# Streptomyces coelicolor der, GTPase Der [Q9EWW8]

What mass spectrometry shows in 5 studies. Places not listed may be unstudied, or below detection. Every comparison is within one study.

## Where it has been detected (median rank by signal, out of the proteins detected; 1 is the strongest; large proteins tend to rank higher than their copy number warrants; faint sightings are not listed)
cultured cells: #620 of 1900 (4 studies, 450 to 1200)

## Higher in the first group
tetracycline (0.25 µg/ml, 2 h) vs untreated, in wild type — 70S ribosome fractions from wild-type Streptomyces coelicolor A3(2) cells — 2.5-fold (n=4)

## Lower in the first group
wblC deletion vs wild type, both treated with tetracycline — 70S ribosome fractions from Streptomyces coelicolor A3(2) wblC deletion mutant cells vs 70S ribosome fractions from wild-type Streptomyces coelicolor A3(2) cells — 2.9-fold (n=4)